== Arabidopsis thaliana seedling roots: 48 h phosphate resupply versus continued phosphate starvation ==

Arabidopsis thaliana seedlings were grown for 5 days on low phosphate (20 µM). They were then either given 2 mM potassium phosphate or kept on low phosphate for 48 h before roots were harvested. Roots take up phosphate through PHT1 transporters, whose delivery to the plasma membrane depends on PHF1, and starved roots also recycle phosphate from membrane phospholipids.

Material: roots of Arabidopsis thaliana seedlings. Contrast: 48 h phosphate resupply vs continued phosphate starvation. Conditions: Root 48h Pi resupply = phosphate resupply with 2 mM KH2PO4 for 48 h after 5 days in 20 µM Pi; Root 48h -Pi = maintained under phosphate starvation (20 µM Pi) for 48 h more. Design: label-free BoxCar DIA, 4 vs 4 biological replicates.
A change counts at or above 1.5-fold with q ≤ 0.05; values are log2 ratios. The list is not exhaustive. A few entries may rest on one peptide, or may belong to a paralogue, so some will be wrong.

Of 6445 proteins tested, 5 were higher and 16 lower in “Root 48h Pi resupply” than in “Root 48h -Pi”.

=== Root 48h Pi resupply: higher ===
POX1 (Proline dehydrogenase 1, mitochondrial): +2.3, 4/4 agree; RFS6 (Probable galactinol--sucrose galactosyltransferase 6): +1.6, 4/4 agree; RFS2 (Probable galactinol--sucrose galactosyltransferase 2): +1.6, 4/4 agree; RPP2B (Large ribosomal subunit protein P2y): +0.8, 4/4 agree; RPP2A (Large ribosomal subunit protein P2z): +0.7, 4/4 agree.

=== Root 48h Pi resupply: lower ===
OCT1 (Organic cation/carnitine transporter 1): -3.4, 3/3 agree; PLPZETA2 (Phospholipase D zeta 2): -2.7, 4/4 agree; PHT1-4 (Inorganic phosphate transporter 1-4): -2.3, 4/4 agree; SQD2 (Sulfoquinovosyl transferase SQD2): -2.0, 4/4 agree; PPA4 (Soluble inorganic pyrophosphatase 4): -1.8, 4/4 agree; At4g20390 (CASP-like protein 1B2): -1.7, 4/4 agree; At3g47420 (Putative glycerol-3-phosphate transporter 1): -1.7, 3/3 agree; NPC4 (Non-specific phospholipase C4): -1.5, 4/4 agree; PHF1 (SEC12-like protein 1): -1.1, 4/4 agree; At2g42690 (Phospholipase A1-IIdelta): -1.1, 4/4 agree; I-2 (Protein phosphatase inhibitor 2): -1.1, 4/4 agree.
PPC2 (Phosphoenolpyruvate carboxylase 2): -0.9, 4/4 agree; VTC4 (Inositol-phosphate phosphatase): -0.9, 4/4 agree; P5CSA (Delta-1-pyrroline-5-carboxylate synthase A): -0.8, 4/4 agree; At4g28940 (Phosphorylase superfamily protein): -0.8, 4/4 agree; PPC3 (Phosphoenolpyruvate carboxylase 3): -0.6, 4/4 agree.

Most of the proteins lower after refeeding belong to the phosphate starvation response. These include PHT1-4, PHF1, the inositol-phosphate phosphatase VTC4, and the phospholipid-degrading enzymes NPC4, PLPZETA2 and the phospholipase A1 At2g42690. The sulfolipid synthase SQD2 is also lower. Proline dehydrogenase POX1 and two raffinose-family synthases are among the few proteins that rise.